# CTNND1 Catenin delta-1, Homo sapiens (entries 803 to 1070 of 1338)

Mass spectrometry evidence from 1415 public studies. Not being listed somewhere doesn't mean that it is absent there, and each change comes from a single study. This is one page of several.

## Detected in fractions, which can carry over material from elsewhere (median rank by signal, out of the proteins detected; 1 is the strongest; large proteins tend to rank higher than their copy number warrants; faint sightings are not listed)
• fibroblasts, mitochondria [no. 140 of 2300 (1 study)]
• HCT116 cells, membranes [no. 170 of 3100 (2 studies, 45 to 290)]
• fibroblasts, nucleus (Homo sapiens with Murine respirovirus) [no. 270 of 6600 (1 study)]
• fibroblasts, nucleus [no. 280 of 6600 (1 study)]
• placental mesenchymal stromal cells, extracellular vesicles [no. 100 of 880 (1 study)]
• PC-3 cells, membranes [no. 250 of 4600 (1 study)]
• HCT116 cells, extracellular vesicles [no. 160 of 1800 (1 study)]
• pancreatic stellate cells, cell surface [no. 170 of 1800 (1 study)]
• Huh7 cells, nucleus [no. 270 of 4200 (1 study)]
• SK-N-BE(2)-C cells, plasma membrane [no. 290 of 4900 (1 study)]
• MCF7 cells, membrane and organelle fraction [no. 180 of 1800 (1 study)]
• HIPEC cells, extracellular vesicles [no. 200 of 2200 (1 study)]
• HEK293T cells, extracellular vesicles [no. 220 of 2300 (4 studies, 70 to 600)]
• skin, amyloid fibril extract [no. 200 of 1900 (1 study)]
• fetal cortex cerebroids, insoluble extracellular matrix fraction [no. 230 of 2500 (1 study)]
• neuroblastoma xenograft, plasma membrane [no. 310 of 4300 (1 study)]
• RL95-2 cells, extracellular vesicles [no. 180 of 1400 (1 study)]
• liver, low-speed pellet [no. 290 of 3600 (1 study)]
• NBL-S cells, plasma membrane [no. 340 of 4800 (1 study)]
• HT-1197 cells, amyloid fraction [no. 190 of 1500 (1 study)]
• ARPE-19 cells, late endosomes [no. 240 of 2400 (1 study)]
• N/TERT keratinocytes, cell surface [no. 270 of 2800 (1 study)]
• SK-BR-3 cells, membranes [no. 260 of 2500 (1 study)]
• Expi293F cells, extracellular vesicles [no. 280 of 2900 (1 study)]
• DOK cells, migrasomes [no. 260 of 2300 (1 study)]
• OVCAR-8 cells, cell surface [no. 200 of 1300 (1 study)]
• iPSC-derived cortical neurons, insoluble fraction [no. 330 of 3200 (1 study)]
• rhabdomyosarcoma cells, membranes [no. 380 of 4500 (1 study)]
• pancreatic cancer cell lines, nucleus [no. 310 of 2800 (1 study)]
• HCT116 cells, nucleus [no. 320 of 3100 (4 studies, 80 to 510)]
• H1299 cells, extracellular vesicles [no. 150 of 640 (1 study)]
• Huh7 cells, cytoplasm [no. 440 of 5700 (1 study)]
• HEK293 cells, mitochondria [no. 350 of 3400 (5 studies, 230 to 890)]
• SK-N-AS cells, plasma membrane [no. 390 of 4400 (1 study)]
• HEK293 cells, polysome fractions 11-20 [no. 280 of 2300 (1 study)]
• HEK293T cells, gel filtration complex fractions [no. 240 of 1500 (1 study)]
• 16HBE14o- cells, microvesicles [no. 380 of 3800 (1 study)]
• PC-3 cells, extracellular vesicles [no. 300 of 2300 (2 studies, 20 to 580)]
• SiHa cells, cytoplasm [no. 290 of 2200 (1 study)]
• HUVEC, extracellular matrix deposit [no. 260 of 1700 (1 study)]
• placenta, extracellular matrix [no. 210 of 1100 (1 study)]
• HCT116 cells, mitochondria [no. 340 of 2700 (1 study)]
• SK-OV-3 cells, extracellular vesicles [no. 220 of 1200 (1 study)]
• HIPEC cells, extracellular vesicles (Homo sapiens with Human betaherpesvirus 5) [no. 310 of 2300 (1 study)]
• pancreatic cancer cell lines, cell surface [no. 410 of 3600 (1 study)]
• MCF-7 cells, extracellular vesicles [no. 270 of 1500 (2 studies, 190 to 360)]
• MCF10A cells, extracellular vesicles [no. 280 of 1500 (2 studies, 170 to 390)]
• kidney tubulointerstitium, cellular fraction [no. 320 of 2000 (1 study)]
• MRC-5 cells, membranes [no. 380 of 2800 (1 study)]
• keratinocytes, integrin adhesion complexes [no. 280 of 1500 (1 study)]
• iPSC-derived cardiac fibroblast matrix, decellularized extracellular matrix [no. 550 of 5700 (1 study)]
• HEK293 cells, nucleoplasm [no. 420 of 3400 (1 study)]
• HFFF-TERT fibroblasts, cell surface [no. 320 of 1900 (2 studies, 310 to 330)]
• gastric mucus, mucus [no. 230 of 970 (1 study)]
• fetal cortex cerebroids, soluble ECM fraction [no. 390 of 2800 (1 study)]
• RPE1 cells, chromatin [no. 510 of 4600 (1 study)]
• skin, soluble ECM extract [no. 200 of 700 (1 study)]
• myoblasts, membranes [no. 420 of 3000 (1 study)]
• ascites, extracellular vesicles [no. 420 of 2900 (1 study)]
• HEK293 cells, polysome fractions 9-10 [no. 420 of 2900 (1 study)]
• kidney organoids, cellular fraction [no. 500 of 4100 (1 study)]
• cardiac progenitor cells, extracellular vesicles [no. 250 of 960 (2 studies)]
• glomerulus, cellular fraction [no. 380 of 2300 (1 study)]
• 16HBE14o- cells, microvesicles (Homo sapiens with Mycobacteroides abscessus) [no. 560 of 4500 (1 study)]
• virions (Zaire ebolavirus with Homo sapiens) [no. 480 of 3300 (1 study)]
• HBEC34-KT cells, culture medium [no. 590 of 5000 (1 study)]
• LNCaP cells, extracellular vesicles [no. 520 of 3800 (1 study)]
• HEK293 cells, chromatin [no. 580 of 4500 (1 study)]
• coronary artery endothelial cells, nucleus [no. 300 of 1200 (1 study)]
• LoVo cells, extracellular vesicles [no. 400 of 2000 (1 study)]
• MDA-MB-468 cells, culture medium [no. 440 of 2400 (1 study)]
• MDA-MB-231 cells, extracellular vesicles [no. 310 of 1200 (3 studies, 280 to 390)]
• cerebral cortex, synaptoneurosomes [no. 660 of 5400 (1 study)]
• kidney tubulointerstitium, extracellular matrix-enriched fraction [no. 360 of 1500 (1 study)]
• MIA PaCa-2 cells, cell surface [no. 340 of 1300 (1 study)]
• U2OS cells, mitochondrial membranes [no. 560 of 3600 (1 study)]
• Huh7 cells, polysomes [no. 320 of 1100 (1 study)]
• K562 cells, lysosomal insoluble fraction [no. 590 of 3600 (1 study)]
• angular gyrus, sarkosyl-insoluble fraction [no. 860 of 7500 (1 study)]
• stomach, ultrafiltrate below 10 kDa [no. 410 of 1700 (1 study)]
• ARPE-19 cells, extracellular vesicles [no. 410 of 1700 (1 study)]
• K562 cells, NP-40-soluble fraction [no. 730 of 5400 (1 study)]
• kidney organoids, extracellular matrix [no. 600 of 3500 (1 study)]
• NCCIT cells, membranes [no. 590 of 3400 (1 study)]
• HCT116 cells, cytoplasm [no. 570 of 3000 (2 studies, 190 to 950)]
• T47D cells, mitochondria [no. 480 of 2100 (1 study)]
• fetal cortex cerebroids, cellular CHAPS-soluble fraction [no. 550 of 2700 (1 study)]
• U2OS cells, microtubule-enriched residue [no. 570 of 2800 (1 study)]
• SHEP21N cells, membranes [no. 620 of 3200 (1 study)]
• PANC-1 cells, culture medium [no. 440 of 1600 (1 study)]
• BxPC-3 cells, culture medium [no. 560 of 2600 (1 study)]
• HEK293T cells, lysosomes [no. 590 of 2700 (1 study)]
• naive pluripotent stem cells, chromatin [no. 840 of 5600 (1 study)]
• MIHA cells, extracellular vesicles [no. 480 of 1800 (1 study)]
• liver, RIPA-insoluble fraction [no. 450 of 1600 (1 study)]
• bronchial epithelial cells, mucus [no. 760 of 4000 (1 study)]
• K562 cells, lysosomes [no. 750 of 3700 (1 study)]
• IMR-90 cells, insoluble fraction [no. 1100 of 7300 (1 study)]
• HEK293F cells, nucleus [no. 950 of 5100 (1 study)]
• nasal epithelial cells, mucus [no. 850 of 4000 (1 study)]
• liver, microsomes [no. 840 of 3800 (1 study)]
• induced pluripotent stem cells, mitochondria-enriched membranes [no. 820 of 3300 (1 study)]
• H1299 cells, nuclear inclusions [no. 840 of 3300 (1 study)]
• HAP1 cells, mitochondria [no. 780 of 2700 (1 study)]
• LS1034 cells, culture medium [no. 1100 of 5700 (1 study)]
• angular gyrus, Sarkosyl-soluble fraction [no. 990 of 4000 (1 study)]
• HEK293F cells, microsomes [no. 940 of 3500 (1 study)]
• foreskin fibroblasts, cytoplasm [no. 1200 of 5900 (1 study)]
• HNSCC cell lines, culture medium [no. 890 of 3000 (1 study)]
• foreskin fibroblasts, nucleus [no. 1100 of 4500 (1 study)]
• HEK293T cells, REEP5-positive ER membrane vesicles [no. 990 of 3700 (1 study)]
• MDA-MB-231 cells, nucleus [no. 1100 of 4600 (1 study)]
• HEK293 cells, soluble fraction [no. 1100 of 4300 (1 study)]
• fibroblasts, cytosol [no. 1300 of 6100 (1 study)]
• amniotic fluid, extracellular vesicles [no. 1100 of 4100 (2 studies, 920 to 1300)]
• HEK293T cells, microsomes [no. 1400 of 6400 (1 study)]
• BEAS-2B cells, nucleus [no. 1100 of 3600 (1 study)]
• NGP cells, plasma membrane [no. 1300 of 5500 (1 study)]
• fibroblasts, cytosol (Homo sapiens with Murine respirovirus) [no. 1400 of 5900 (1 study)]
• engineered vascular tissue, soluble extract [no. 1700 of 8100 (1 study)]
• MDA-MB-231 cells, membranes [no. 1300 of 4300 (1 study)]
• engineered vascular tissue, ECM-enriched extract (guanidine) [no. 1800 of 7800 (1 study)]
• spinal cord, synaptoneurosomes [no. 1500 of 5500 (1 study)]

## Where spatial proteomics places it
• plasma membrane [MRC-5 cells, HFFF2 cells, fibroblasts, U2OS cells, NCI-H322 cells, U251 cells, HEK293 cells, SGBS preadipocytes, iNeurons, CFBE41o- cells, A549 cells]

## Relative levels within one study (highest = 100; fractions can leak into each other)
• prostate cancer cell lines 100, upper aerodigestive tract cancer cell lines 88, esophagus cancer cell lines 78, pancreas cancer cell lines 57, down to haematopoietic and lymphoid cancer cell lines 9
• HBMEC/ciB cells plasma membrane 100, hCMEC/D3 cells plasma membrane 87, HBMEC/ciB cells crude membranes 48, hCMEC/D3 cells crude membranes 40
• HCC1954 cells 100, HCC1187 cells 90, HCC1937 cells 89, HCC70 cells 81, down to MCF7 cells 54
• HCC1937 cells 100, SUM185PE cells 85, MDA-MB-468 cells 79, BT-549 cells 74, down to HCC1599 cells 54
• hepatocytes 100, liver sinusoidal endothelial cells 41, hepatic stellate cells 40, Kupffer cells 27
• HT-29 cells 100, induced pluripotent stem cells 73, RKO cells 31
• SET-2 cells 100, UT-7 cells 85, KG-1a cells 63, OCI-AML3 cells 43, down to MOLM-13 cells 1
• RPMI-8402 cells 100, SUP-B15 cells 92, NALL-1 cells 82, TMD5 cells 80, down to A3 cells 15
• SU.86.86 cells 100, KYSE-270 cells 72, TT cells 47, COR-L24 cells 35
• PL45 cells 100, Hs 766T cells 59, AsPC-1 cells 54, MIA PaCa-2 cells 8
• Caco-2 cells membranes 100, PNT2 cells membranes 44, SK-BR-3 cells membranes 25
• NUGC cells 100, MKN cells 89, HFE cells 40
• fractions of trophectoderm stem cells: extracellular vesicles 100, nanovesicles 9, whole 6
• CAL-33 cells 100, HEK293T cells 37, SK-N-AS cells 35, Jurkat cells 4
• stromal vascular fraction 100, white adipose tissue 75, adipocytes 33
• HCT116 cells 100, RPE1 cells 100, U2OS cells 70, HEK293T cells 57
• Hep3B cells 100, HuH-1 cells 82, PLC/PRF/5 cells 74, HepG2 cells 72, down to HLE cells 40
• A431 cells 100, NCI-H1975 cells 63, MCF7 cells 62, SK-MEL-147 cells 60, down to Jurkat cells 16
• Panc 10.05 cells 100, HPAC cells 98, PANC-1 cells 65, SW1990 cells 46, down to MIA PaCa-2 cells 27
• A549 cells 100, LNCaP cells 67, HepG2 cells 61, GAMG cells 57, down to Jurkat cells 1
• Hep3B cells 100, HuH-1 cells 82, PLC/PRF/5 cells 74, HepG2 cells 72, down to HLE cells 41
• NCI-H1437 cells culture medium 100, NCI-H1975 cells culture medium 96, NCI-H23 cells culture medium 28
• GIN31 cells 100, astrocytes 80, GIN28 cells 55, GIN8 cells 42
• NIH:OVCAR-3 cells 100, KURAMOCHI cells 100, CaOV3 cells 81, SK-OV-3 cells 76, down to A2780 cells 26
• fractions of neural stem cells: nucleus 100, whole 46, cytosol 34
• T47D cells mitochondria 100, MCF-12F cells mitochondria 20, MDA-MB-231 cells mitochondria 15
• K562 cells 100, MOLM-16 cells 84, NOMO-1 cells 5
• BT-549 cells 100, MCF10A cells 87, MDA-MB-231 cells 42

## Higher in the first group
• TGS1 knockdown vs control shRNA — human acute myeloid leukaemia cells — 1.7× (n=3)
• EBV infection (4 days) vs uninfected — primary B cells isolated from human peripheral blood and cultured — 1.8× (n=3)
• EBV infection (7 days) vs uninfected — primary B cells isolated from human peripheral blood and cultured — 2.1× (n=3)
• EBV infection (14 days) vs uninfected — primary B cells isolated from human peripheral blood and cultured — 2× (n=3)
• EBV infection (28 days) vs uninfected — primary B cells isolated from human peripheral blood and cultured — 1.9× (n=3)
• triple-negative breast tumor vs matched adjacent non-tumor tissue — surgically resected breast tissue from patients with triple-negative breast cancer — 1.5× (n=9)
• differentiated cells vs stem cells — differentiated epithelial cells of human colon organoids grown in vitro vs stem cells of human colon organoids grown in vitro — 1.6× (n=3)
• STM METTL3 inhibitor vs DMSO — cultured human cells — 1.4× (n=4)
• 14 days of differentiation (PBS) vs undifferentiated — human neural stem cells differentiated in culture for 14 days vs human neural stem cells in culture — 1.5× (n=3)
• embryoid body differentiation vs undifferentiated stem cells — embryoid bodies differentiated from human HS980 embryonic stem cells vs human HS980 embryonic stem cells — 1.5× (n=3)
• V8 protease (24 h) vs vehicle control — culture medium of human HaCaT keratinocytes — 2.4× (n=5)
• TSPAN2 overexpression vs CD63 overexpression — extracellular vesicles from human HEK-293T cells — 1.7× (n=3)
• day 12 of HC3X differentiation vs day 0 undifferentiated — human induced pluripotent stem cells undergoing hepatogenic differentiation — 2.1× (n=4)
• day 20 of HC3X differentiation vs day 0 undifferentiated — human induced pluripotent stem cells undergoing hepatogenic differentiation — 2.4× (n=4)
• induced hepatocytes vs iPSCs, both control — induced hepatocytes differentiated from human iPSCs in culture vs human induced pluripotent stem cells — 1.8× (n=5)
• day 1 vs day 0 of neuronal differentiation — H9 human embryonic stem cells differentiating into induced neurons by NGN2 induction — 1.5× (n=2)
• day 2 vs day 0 of neuronal differentiation — H9 human embryonic stem cells differentiating into induced neurons by NGN2 induction — 1.4× (n=2)
• day 8 vs day 0 of neuronal differentiation — H9 human embryonic stem cells differentiating into induced neurons by NGN2 induction — 1.4× (n=2)
• day 10 vs day 0 of neuronal differentiation — H9 human embryonic stem cells differentiating into induced neurons by NGN2 induction — 1.5× (n=2)
• day 12 vs day 0 of neuronal differentiation — H9 human embryonic stem cells differentiating into induced neurons by NGN2 induction — 1.7× (n=2)
• day 17 of differentiation vs day 0 — human induced pluripotent stem cells differentiated into keratinocytes in culture — 2.3× (n=5)
• IFNγ plus LPS (48 h) vs untreated — macrophages differentiated from human induced pluripotent stem cells — 1.7× (n=3)
• IFNγ plus LPS vs IL-4 (48 h) — macrophages differentiated from human induced pluripotent stem cells — 1.6× (n=3)
• day 5 vs day 0 of doxycycline-induced NGN3 differentiation — human NGN3-inducible iPSC-derived neurons (NGN3m line) differentiated in culture — 2.6× (n=3)
• day 5 vs day 3 of doxycycline-induced NGN3 differentiation — human NGN3-inducible iPSC-derived neurons (NGN3m line) differentiated in culture — 2.4× (n=3)
• day 7 of differentiation vs day 0 iPSCs — human Ff-I01 iPSCs differentiated into hepatocyte-like cells in 2D culture — 1.7× (n=3)
• day 9 of differentiation vs day 0 iPSCs — human Ff-I01 iPSCs differentiated into hepatocyte-like cells in 2D culture — 1.5× (n=3)
• day 11 of differentiation vs day 0 iPSCs — human Ff-I01 iPSCs differentiated into hepatocyte-like cells in 2D culture — 1.6× (n=3)
• day 13 of differentiation vs day 0 iPSCs — human Ff-I01 iPSCs differentiated into hepatocyte-like cells in 2D culture — 2.5× (n=3); this study has 2 more such comparisons
• apical-out suspension culture vs Matrigel culture, both in differentiation medium for 6 days — human jejunal enteroids derived from adult stem cells — 1.5× (n=4)
• differentiation day 3 (72 h) vs proliferating myoblasts (day -1) — immortalized human KM155C25 skeletal muscle satellite cells — 1.3× (n=3)
• differentiation day 4 (96 h) vs proliferating myoblasts (day -1) — immortalized human KM155C25 skeletal muscle satellite cells — 1.3× (n=3)
• day 15 of differentiation vs day 0, wild type — human LUHMES cells differentiated towards neurons in culture — 2.6× (n=3)
• M1 macrophages vs monocytes — monocyte-derived myeloid cells from healthy human blood donors vs monocytes from healthy human blood donors — 3.7× (n=3)
• M2 macrophages vs monocytes — monocyte-derived myeloid cells from healthy human blood donors vs monocytes from healthy human blood donors — 3× (n=3)
• STARD7 shRNA knockdown vs control shRNA — human MCF7 breast cancer cells — 1.7× (n=3)
• long-term estrogen-deprived (LTED) cells in their own estrogen-free medium vs parental cells in normal medium — human MCF7 breast cancer cells — 1.6× (n=3)
• long-term estrogen deprivation vs parental regular medium — human MCF7 breast cancer cells — 1.7× (n=3)
• EZH2 inhibitor vs DMSO — human OCI-Ly8 diffuse large B cell lymphoma cells — 1.7× (n=4)
• SHP099 vs DMSO — conditioned medium of human pancreatic stellate cells — 2.6× (n=3)
• 500 nM brequinar (7 days) vs DMSO — human PaTu-8902 pancreatic cancer cells — 1.4× (n=3)
• 5 uM brequinar (7 days) vs DMSO — human PaTu-8902 pancreatic cancer cells — 1.4× (n=3)
• day 3 vs day 0 of neuronal induction, 2D culture — human ReNcell neural stem cells differentiated into neurons — 1.5× (n=2)
• day 8 vs day 0 of neuronal induction, 2D culture — human ReNcell neural stem cells differentiated into neurons — 1.7× (n=2)
• day 18 vs day 0 of neuronal induction, 2D culture — human ReNcell neural stem cells differentiated into neurons — 1.5× (n=2)
• retinoic acid (7 days) vs vehicle — human SH-SY5Y neuroblastoma cells — 2× (n=3)
• retinoic acid in 10% FBS for 6 days vs undifferentiated — human SH-SY5Y neuroblastoma cells — 1.6× (n=3)
• retinoic acid then retinoic acid plus TPA in 10% FBS for 6 days vs undifferentiated — human SH-SY5Y neuroblastoma cells — 1.6× (n=3)
• SW620 vs SW480 cells — human SW620 colorectal adenocarcinoma cells vs human SW480 colorectal adenocarcinoma cells — 1.3× (n=3)

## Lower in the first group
• 22Rv1 prostate cancer cells vs benign RWPE-1 cells, both in MEM — human 22Rv1 prostate cancer cells vs human RWPE-1 benign prostate epithelial cells — 1.9× (n=3)
• Crohn's disease affected area vs control — ascending colon biopsies from pediatric patients — 1.5× (n=32)
• ulcerative colitis affected area vs control — ascending colon biopsies from pediatric patients — 1.5× (n=30)
• doxycycline-induced EWSR1-ERG knockdown vs untreated — human CHLA-25 Ewing sarcoma cells with doxycycline-inducible EWSR1-ERG shRNA — 1.5× (n=3)
• colon tumour vs non-tumour mucosa — extracellular vesicles isolated from the interstitium of human colon tissue — 1.9× (n=10)
• conversion into adipocyte-like cells vs non-converted fibroblasts — normal human dermal fibroblasts cultured in vitro — 2.1× (n=6)
• 90 days of differentiation vs undifferentiated stem cells — human neocortex-derived neuroepithelial stem cell cultures — 1.8× (n=3)
• rosiglitazone vs solvent control — adipocytes differentiated in culture from stromal vascular fraction cells of human subcutaneous adipose tissue — 2× (n=7)
• toxic epidermal necrolysis vs healthy skin — pan-cytokeratin-positive keratinocytes laser-microdissected from FFPE skin biopsies of people — 1.5× (n=5)
• doxycycline-induced EWSR1-ERG knockdown vs untreated — human EW-3 Ewing sarcoma cells with doxycycline-inducible EWSR1-ERG shRNA — 1.6× (n=3)
• gefitinib-resistant HCC827/GR vs parental HCC827 — human HCC827 lung adenocarcinoma cells — 1.6× (n=3)
• CSC-enriched spheroids in serum-free 3D culture vs adherent parental cells in serum-containing medium — human HCT116 colorectal cancer cells — 1.7× (n=3)
• day 12 of hepatogenic differentiation vs day 0 undifferentiated — human induced pluripotent stem cells undergoing hepatogenic differentiation — 3.9× (n=4)
• HCMV infection (48 h) vs mock, in ZAP knockout cells — human HFF-1 foreskin fibroblasts — 1.5× (n=4)
• vaccinia virus infection (18 h) vs mock — human HFFF-TERT fibroblasts, cell-surface glycoprotein enrichment — 1.6× (n=2)
• day 7 vs day 0 of differentiation — human imBMEP-A immortalized bone marrow erythroid progenitor cells — 8.1× (n=8)
• Ngn2-induced neurons (18 days) vs hiPSCs — human hiPSC-derived Ngn2-induced neurons vs human hiPSCs — 1.6× (n=2)
• Crohn's disease vs healthy control — intestinal biopsies (ileum or colon) from newly diagnosed, treatment-naive patients and healthy controls — 1.6× (n=67)
• JC polyomavirus infection (day 14) vs mock infection — small extracellular vesicles from the supernatant of human iPSC-derived astrocytes — 1.8× (n=4)
• JC polyomavirus infection (day 21) vs mock infection — small extracellular vesicles from the supernatant of human iPSC-derived astrocytes — 2.1× (n=4)
• JC polyomavirus infection (day 28) vs mock infection — small extracellular vesicles from the supernatant of human iPSC-derived astrocytes — 2.3× (n=4)
• heat shock (0 h recovery) vs mock shock — NP-40-soluble proteins of human K562 cells — 1.3× (n=3)
• heat shock (3 h recovery) vs mock shock — NP-40-soluble proteins of human K562 cells — 1.3× (n=3)
• ATP6V1E1 knockdown vs non-targeting control — lysosomes isolated by Lyso-IP from human K562 CRISPRi cells (total lysosomal extract) — 2.2× (n=3)
• hepatocellular carcinoma tumor vs matched adjacent non-tumor tissue — liver tissue of hepatocellular carcinoma patients — 1.7× (n=8)
• severe alcohol-related hepatitis vs healthy liver — RIPA-insoluble protein fraction of human liver tissue — 2.6× (n=11)
• severe alcohol-related hepatitis vs alcohol-related cirrhosis — RIPA-insoluble protein fraction of human liver tissue — 2.4× (n=11)
• idiopathic pulmonary fibrosis vs control — lung tissue biopsies from adult patients — 1.6× (n=11)
• MDA-MB-231 triple-negative breast cancer cells vs non-tumorigenic MCF-10A cells — human MDA-MB-231 breast cancer cells vs human MCF-10A breast epithelial cells — 2× (n=9)
• formalin-fixed paraffin-embedded vs fresh frozen preservation — WHO grade I meningioma tumour tissue from patients — 1.6× (n=8)
• FT709 (10 µM, 24 h) vs DMSO — human MiaPaCa-2 pancreatic cancer cells — 1.8× (n=6)
• WEHI-092 (10 µM, 24 h) vs DMSO — human MiaPaCa-2 pancreatic cancer cells — 1.6× (n=5)
• ALKAL2 with lorlatinib vs ALKAL2 alone, 24 h — human NB1 neuroblastoma cells — 1.3× (n=2)
• pancreatoblastoma vs normal — formalin-fixed paraffin-embedded pancreas tissue from people — 1.7× (n=9)
• PC3 prostate cancer cells vs benign RWPE-1 cells, both in MEM — human PC3 prostate cancer cells vs human RWPE-1 benign prostate epithelial cells — 1.7× (n=3)
• cisplatin-induced drug-resistant cells vs parental — single human PC3 prostate cancer cells — 2.2× (n=72)
• signet ring carcinoma cells vs non-cancerous epithelial cells — laser-microdissected cells from formalin-fixed prostate tissue of a patient with signet ring cell carcinoma — 2× (n=3)
• KSFM vs MEM culture medium in RWPE-1 cells — human RWPE-1 benign prostate epithelial cells — 1.7× (n=3)
• FB23-2 (8 µM, 24 h) vs DMSO — patient-derived SU-DIPGXIII diffuse midline glioma cells — 2.6× (n=3)
• oxaliplatin vs untreated, both with scramble siRNA — human SW620 colorectal cancer cells — 2.3× (n=3)
• stage T2-T3 grade 3 vs stage Ta grade 1 tumours — urothelial bladder cancer tissue from patients — 1.8× (n=6)

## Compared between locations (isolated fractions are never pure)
• primary adipocytes vs stromal vascular fraction — Homo sapiens — 3.1× lower (n=7)
• EV-rich SEC fraction vs bulk protein SEC fraction — Homo sapiens ascites — 9.1× higher (n=12)
• density fraction 4 (endo-lysosomal-enriched EVs) vs fraction 1 (plasma membrane-enriched EVs) — extracellular vesicles isolated by density gradient from postmortem brain tissue of individuals with Alzheimer's disease — 2.1× higher (n=8)
• density fraction 8 vs fraction 1 — extracellular vesicles isolated by density gradient from postmortem brain tissue of individuals with Alzheimer's disease — 2.2× higher (n=5)
• immune-enriched vs tumor-enriched cellular neighborhood — archival FFPE triple-negative breast cancer tissue, laser-microdissected cellular neighborhoods — 1.8× lower (n=4)
• P1 subpopulation vs unfractionated bulk sEVs — Homo sapiens cardiac progenitor cells extracellular vesicles — 3.6× higher (n=4)
• P1 vs P2 subpopulation — small extracellular vesicles from human cardiac progenitor cell cultures, SEC-separated — 4.1× higher (n=4)
• isolated cerebral vessels vs bulk cortical tissue — cortical brain tissue of healthy adult humans — 2.5× higher (n=4)
• nucleus vs cytoplasm in mock-infected cells — Homo sapiens cultured cells — 4.3× higher (n=4)
• cultured fibroblasts vs cultured keratinocytes — Homo sapiens — 2.9× lower (n=5)
• supermeres vs extracellular vesicle pellet, 3D culture — conditioned medium of human DiFi colorectal cancer cells — quantified only in EV pellet 3D (n=3)
• heavy EVs vs small EVs — conditioned medium of human DiFi colorectal cancer cells grown in a 3D hollow-fiber bioreactor — 13× lower (n=4)
• non-vesicular fraction vs small EVs — conditioned medium of human DiFi colorectal cancer cells grown in a 3D hollow-fiber bioreactor — quantified only in Small EVs (n=4)
• fibroblastic focus vs adjacent alveoli — Homo sapiens — 1.8× lower (n=6)
• fibroblastic foci vs IPF alveoli — laser-capture microdissected formalin-fixed lung tissue from humans — 5.3× lower (n=12)
• plasma membrane vs crude membrane in HBMEC/ciB cells — Homo sapiens HBMEC/ciB cells — 2× higher (n=3)
• plasma membrane vs crude membrane in hCMEC/D3 cells — Homo sapiens hCMEC/D3 cells — 2× higher (n=3)
• immortalized HCMEC/D3 cells vs primary HBMVEC — Homo sapiens — 1.8× lower (n=3)
• plasma membrane vs whole cell lysate — Homo sapiens HEK293 cells — 9.2× higher (n=3)
• nuclear fraction vs cytoplasmic fraction — Homo sapiens HEK293F cells — 3.3× higher (n=4)
• microsomes vs cell lysate — human HEK293T cells expressing cleavable epitope-tagged REEP5 — 1.4× lower (n=3)
• hepatic stellate cells vs hepatocytes — Homo sapiens — 2.4× lower (n=3)
• HT-29 cells vs iPSCs — Homo sapiens — 1.4× higher (n=3)
• hiPS cells vs HEK293 cells, both carrying inducible KRAB-dCas9 — Homo sapiens — 2.2× higher (n=3)
• neurites vs somata, wild-type ZNF804A — Homo sapiens iPSC-derived cortical neurons — 1.5× higher (n=5)
• KURAMOCHI vs OVSAHO cells — Homo sapiens — 1.6× higher (n=6)